**Bos taurus A0A3Q1LJ98 Uncharacterized protein**

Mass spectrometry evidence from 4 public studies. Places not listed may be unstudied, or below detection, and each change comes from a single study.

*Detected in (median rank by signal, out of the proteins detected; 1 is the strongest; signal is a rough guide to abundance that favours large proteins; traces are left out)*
* longissimus thoracis muscle — rank 74 of 600 (1 study)
* skeletal muscle — rank 66 of 220 (1 study)

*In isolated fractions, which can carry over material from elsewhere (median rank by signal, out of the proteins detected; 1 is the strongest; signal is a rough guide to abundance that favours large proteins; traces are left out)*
* heart, mitochondria — rank 800 of 3500 (1 study)

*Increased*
* conventional differentiation medium vs undifferentiated myoblasts in myoblast medium — primary bovine myoblast lines derived from skeletal muscle and expanded in culture — 5.1× (n=2)